## TG 16:1_18:1_20:5

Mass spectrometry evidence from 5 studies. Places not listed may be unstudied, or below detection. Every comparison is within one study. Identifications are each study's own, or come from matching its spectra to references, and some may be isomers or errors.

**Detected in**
  bone (Homo sapiens): 1 study
  HCT116 spheroids (Homo sapiens): 1 study
  HT-29 spheroids (Homo sapiens): 1 study
  white adipose tissue (Homo sapiens): 1 study
  ear skin (Mus musculus): 1 study
  liver (Mus musculus): 1 study

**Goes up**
  cerulenin (IC50, 48 h) vs control, in human HCT 116 colorectal cancer spheroids: 1.7x (n=5)